## Mettl15 12S rRNA N(4)-cytidine methyltransferase METTL15 in Mus musculus

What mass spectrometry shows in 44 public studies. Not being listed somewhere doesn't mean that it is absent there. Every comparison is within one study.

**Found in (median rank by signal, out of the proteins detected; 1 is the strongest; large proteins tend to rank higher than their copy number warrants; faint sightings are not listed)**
• kidney tubules; rank 2200 of 6600 (1 study)
• Neuro-2a cells; rank 3100 of 7200 (2 studies, 2300 to 3800)
• mIMCD3 cells; rank 2900 of 5400 (1 study)
• B16-F10 cells; rank 3600 of 7400 (1 study)
• heart; rank 3000 of 4900 (1 study)
• soleus muscle; rank 3000 of 4800 (1 study)
• intestinal epithelial cells; rank 3900 of 7300 (1 study)
• embryonic fibroblasts; rank 4400 of 9000 (1 study)
• IMG microglial cells; rank 4300 of 8300 (1 study)
• liver; rank 3700 of 5900 (4 studies, 2900 to 6700)
• kidney; rank 4200 of 6700 (3 studies, 3700 to 5800)
• spinal cord stem cell cultures; rank 4500 of 7700 (1 study)
• B cells; rank 4400 of 7500 (1 study)
• embryonic stem cells; rank 4400 of 7200 (3 studies, 2600 to 4600)
• primary neurons; rank 5000 of 9200 (1 study)
• colon epithelial cells; rank 4600 of 7700 (1 study)
• microglia; rank 4700 of 7800 (2 studies, 3500 to 5900)
• hippocampal neurons; rank 4900 of 8000 (1 study)
• CD8+ T cells; rank 4900 of 7700 (3 studies, 4300 to 5300)
• CD4+ T cells; rank 4900 of 7200 (2 studies, 4700 to 5000)
• cortical neurons; rank 5500 of 8600 (1 study)
• brain; rank 7200 of 11000 (1 study)

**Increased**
• CD19+ B cells sorted from lymph nodes of adult C57BL/6 mice; LPS and IL-4 (24 h) vs naive: 1.7x (n=3)
• B cells purified from lymph nodes of adult C57BL/6 mice; anti-CD40 (40 h) vs naive: 2.1x (n=3)
• B cells purified from lymph nodes of adult C57BL/6 mice; anti-CD40 + IL-4 (40 h) vs naive: 2x (n=3)
• B cells purified from lymph nodes of adult C57BL/6 mice; anti-IgM (40 h) vs naive: 3.1x (n=3)
• B cells purified from lymph nodes of adult C57BL/6 mice; anti-IgM + anti-CD40 (40 h) vs naive: 3.4x (n=3); this study has 2 more such comparisons
• primary CD4+ T cells from mice transduced with an empty vector; CD3/CD28 activation for 48 h vs non-stimulated, empty vector: 1.6x (n=4)
• CD8+ T cells from wild-type mice; CD3/CD28 stimulation for 48 h vs not stimulated, Foxk1 knockout: 1.9x (n=4)
• mouse embryonic fibroblasts and early iPSC colonies during reprogramming with Yamanaka factors; CYLD-deficient vs wild-type, day 3 of reprogramming: 1.5x (n=3)
• mouse embryonic fibroblasts and early iPSC colonies during reprogramming with Yamanaka factors; CYLD-deficient vs wild-type, day 4 of reprogramming: 1.5x (n=3)
• mouse embryonic fibroblasts and early iPSC colonies during reprogramming with Yamanaka factors; day 3 vs day 0 of reprogramming, CYLD-deficient: 1.6x (n=3)
• mini-gut organoids grown from mouse Lgr5+ intestinal stem cells in Matrigel; differentiated enterocyte-like state (Wnt inhibition with IWP-2) vs crypt-like state (Wnt stimulation with CHIR99021): 2.8x (n=3)
• mini-gut organoids grown in Matrigel from mouse Lgr5+ intestinal stem cells; differentiated (Wnt inhibition, IWP-2) vs crypt-like (Wnt stimulation, CHIR99021): 2.8x (n=3)
• kidney of C57BL/6J mice; 4 weeks vs 1 week of age: 1.8x (n=10)
• liver of mice; liver-specific Lonp1 knockout vs wild type: 9x (n=3)
• sorted male germ cells from mouse testis; zygotene vs leptotene spermatocytes: quantified only in Zygotene (n=3)
• sorted male germ cells from mouse testis; early pachytene vs zygotene spermatocytes: 1.5x (n=3)

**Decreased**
• primary B cells from mouse lymph nodes; MYCi361 vs untreated, both activated: 5.7x (n=3)
• right ventricle of mice; Pkp2 conditional knockout vs control: 1.7x (n=5)

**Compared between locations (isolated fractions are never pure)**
• Mus musculus nuclear extract; kidney vs liver, ZT10: 3.3x higher (n=3)

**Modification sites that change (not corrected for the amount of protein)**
• S358 phosphorylation (Q9DCL4): mouse Ba/F3 pro-B cells expressing JAK2; JAK2 V617F vs wild-type JAK2, both untreated: quantified only in WT untreated (n=4)
• S358 phosphorylation (Q9DCL4): mouse Ba/F3 pro-B cells expressing JAK2; EPO vs untreated, wild-type JAK2: 1.8x lower (n=4)
• S358 phosphorylation (Q9DCL4): ULK1/ULK2 double knockout mouse embryonic fibroblasts; HBSS starvation (1 h) vs fed DMEM, in ULK1-re-expressing cells: 2x higher (n=5)
• S358 phosphorylation (Q9DCL4): quiescent primary lung fibroblasts from mice, grown to confluence in culture; 450 mOsm/l medium vs 350 mOsm/l control, both at 37 °C: 1.7x lower (n=2)